Homo sapiens ADAMTSL5, ADAMTS-like protein 5

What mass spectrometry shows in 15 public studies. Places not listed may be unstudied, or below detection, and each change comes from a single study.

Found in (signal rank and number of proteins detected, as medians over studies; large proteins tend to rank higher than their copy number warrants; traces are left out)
lens capsule [rank 44 of 680 (2 studies, 24 to 64)]
anterior lens capsule [rank 1000 of 5500 (1 study)]
iris [rank 800 of 2800 (1 study)]
left ventricle myocardium [rank 1800 of 2800 (1 study)]
heart [rank 2300 of 4300 (2 studies, 2000 to 2700)]
right atrial appendage [rank 2500 of 3900 (1 study)]
interventricular septum [rank 3200 of 5400 (1 study)]
kidney tubules [rank 3300 of 5000 (1 study)]
thoracic aorta [rank 3900 of 6800 (1 study)]
heart left ventricle [rank 3800 of 5500 (1 study)]

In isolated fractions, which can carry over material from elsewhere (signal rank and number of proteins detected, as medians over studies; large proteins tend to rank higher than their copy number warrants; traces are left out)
cerebral cortex, microvessels [rank 1700 of 6100 (1 study)]

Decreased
triple-negative breast tumor vs matched adjacent non-tumor tissue [surgically resected breast tissue from patients with triple-negative breast cancer]: 4x (n=9)
development group (neonates and infants) vs children and adults [brain microvessels isolated from post-mortem human cortex]: 28x (n=10)
squamous cell carcinoma vs adenocarcinoma [early-stage non-small cell lung cancer tumours]: 1.3x (n=32)
large cell carcinoma vs adenocarcinoma [early-stage non-small cell lung cancer tumours]: 1.5x (n=22)